== Small molecules in culture supernatant of Staphylococcus aureus USA300 grown in RPMI with 10% LB ==

Staphylococcus aureus USA300, a community-associated methicillin-resistant lineage, was grown in RPMI tissue-culture medium supplemented with 10% LB broth. Culture supernatants were sampled between 30 and 210 minutes, with and without nafcillin, and analysed by reverse-phase LC-MS/MS to profile the small molecules released into or left in the medium. Nafcillin is a penicillinase-resistant beta-lactam that blocks cell-wall synthesis by binding penicillin-binding proteins. Compounds were named by matching fragment spectra to public libraries, and the list pools all times and treatments.

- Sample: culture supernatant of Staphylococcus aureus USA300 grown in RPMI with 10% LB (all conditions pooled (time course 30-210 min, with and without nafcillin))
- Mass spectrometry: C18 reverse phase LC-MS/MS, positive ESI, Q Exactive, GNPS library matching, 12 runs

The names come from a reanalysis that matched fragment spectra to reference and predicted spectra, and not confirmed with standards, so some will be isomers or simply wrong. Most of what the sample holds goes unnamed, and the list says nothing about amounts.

{"molecule": "cyclo(Tyr-Pro)", "runs_identified_in": "12/12"}
{"molecule": "Tyrosyl-proline", "runs_identified_in": "12/12"}
{"molecule": "Valylproline", "runs_identified_in": "10/12"}
{"molecule": "Serylphenylalanine", "runs_identified_in": "9/12"}
{"molecule": "Asp-Phe", "runs_identified_in": "8/12"}
{"molecule": "Glycyl-phenylalanine", "runs_identified_in": "8/12"}
{"molecule": "Asparaginyl-phenylalanine", "runs_identified_in": "7/12"}
{"molecule": "Pyroglutamyl-Met", "runs_identified_in": "7/12"}
{"molecule": "Cyclo(Trp-Pro)", "runs_identified_in": "5/12"}
{"molecule": "Val-Trp", "runs_identified_in": "5/12"}
{"molecule": "Gly-Tyr", "runs_identified_in": "4/12"}
{"molecule": "N-Acetylphenylalanine", "runs_identified_in": "3/12"}
{"molecule": "N-Acetyltryptophan", "runs_identified_in": "3/12"}
{"molecule": "Val-Tyr", "runs_identified_in": "3/12"}
{"molecule": "N6-Succinyladenosine", "runs_identified_in": "2/12"}
{"molecule": "Phe-C4:0", "runs_identified_in": "2/12"}
{"molecule": "Val-Pro-Pro", "runs_identified_in": "2/12"}

Most of the named compounds are short peptides, such as Tyr-Pro, Val-Pro and Ser-Phe, along with the proline-containing diketopiperazines cyclo(Tyr-Pro) and cyclo(Trp-Pro). Such peptides can come from the tryptone and yeast extract in the LB supplement or from bacterial proteolysis, so their presence does not by itself show they were made by the bacteria. N6-succinyladenosine is the dephosphorylated form of adenylosuccinate, an intermediate of purine biosynthesis.